oppD (Oligopeptide transport ATP-binding protein OppD), Bacillus subtilis

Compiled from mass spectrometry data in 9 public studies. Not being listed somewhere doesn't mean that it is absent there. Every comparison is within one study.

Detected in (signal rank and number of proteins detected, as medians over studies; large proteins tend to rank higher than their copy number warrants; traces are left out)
  pellicle biofilm: no. 360 of 2500 (1 study)
  spores: no. 340 of 1300 (1 study)
  cultured cells: no. 770 of 1700 (5 studies, 400 to 820)
  spores and germinating cells: no. 1000 of 1500 (1 study)

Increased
  3% ethanol (60 min) vs untreated [Bacillus subtilis PY79 wild-type cells]: 3.6x (n=3)
  3% ethanol (60 min) vs untreated, in stressosome deletion strain [Bacillus subtilis PY79 cells with clean deletion of rsbRA-rsbS and all other stressosome components]: 1.8x (n=3)
  transition phase vs late exponential phase, wild type [Bacillus subtilis 168 cells grown in LB]: 2.2x (n=4)
  transition phase vs late exponential phase, ymcA deletion [Bacillus subtilis 168 cells grown in LB]: quantified only in ΔymcA transition (n=4)
  32 h vs 8 h of biofilm growth [pellicle biofilm of Bacillus subtilis NCIB 3610]: 1.9x (n=3)

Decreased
  60 min at 54 °C vs before heat shock, ymcA deletion [Bacillus subtilis cultures grown in LB medium at 37 °C]: 2.2x (n=3)
  ymcA deletion vs wild type, 60 min after shift to 54 °C [Bacillus subtilis cultures grown in LB medium at 37 °C]: 3.2x (n=3)
  ymcA deletion vs wild type, late exponential phase [Bacillus subtilis 168 cells grown in LB]: quantified only in WT late exp. (n=4)